# Drosophila melanogaster ADD1 (ADD domain-containing protein 1, isoform A) [A1Z8R2]

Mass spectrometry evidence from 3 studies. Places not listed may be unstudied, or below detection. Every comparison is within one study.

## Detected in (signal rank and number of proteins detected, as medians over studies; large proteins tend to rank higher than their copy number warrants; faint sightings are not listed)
- testis	rank 1800 of 5700 (1 study)

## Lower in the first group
- P. entomophila infection (6 h) vs uninfected, in dissected guts of adult male Drosophila melanogaster: 1.6-fold (n=5)
- P. entomophila infection (16 h) vs uninfected, in dissected guts of adult female Drosophila melanogaster: 1.8-fold (n=5)

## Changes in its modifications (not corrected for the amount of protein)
- K1079 SUMOylation (diGly remnant on lysine) (A1Z8R2): 6xHis-SUMO-TR pull-down vs wild-type control pull-down, in ovaries of adult Drosophila melanogaster, Ni-affinity purified and K-GG enriched: quantified only in His-SUMO (n=3)